# Rho guanine nucleotide exchange factor 37 (Arhgef37) in Rattus norvegicus

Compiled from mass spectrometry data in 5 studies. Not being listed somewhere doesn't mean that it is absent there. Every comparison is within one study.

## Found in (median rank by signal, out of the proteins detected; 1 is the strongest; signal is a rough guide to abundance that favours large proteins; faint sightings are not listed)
heart; #4000 of 6500 (2 studies, 3800 to 4100)
left atrium; #3900 of 5600 (1 study)
frontal cortex; #4700 of 6700 (1 study)

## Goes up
spinal cord injury vs sham-operated control [T10 spinal cord tissue of adult female rats]: 5.9-fold (n=3)